Uncharacterized protein (NAAA) in Gallus gallus

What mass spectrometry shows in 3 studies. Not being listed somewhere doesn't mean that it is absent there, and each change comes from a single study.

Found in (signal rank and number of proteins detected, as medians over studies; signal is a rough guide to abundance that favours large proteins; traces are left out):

• bursa of Fabricius (Gallus gallus with Reticuloendotheliosis virus); rank 2700 of 5600 (1 study)

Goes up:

• day 6 vs day 1 of chondrogenic culture — chondrogenic micromass cultures from chicken embryonic limb bud chondroprogenitor cells — quantified only in Day 6 (n=3)

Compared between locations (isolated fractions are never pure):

• migrasomes (collagen) vs cell body — Gallus gallus embryo cells — 2.7x higher (n=3)
• migrasomes (trypsin) vs cell body — Gallus gallus embryo cells — 2.7x higher (n=2)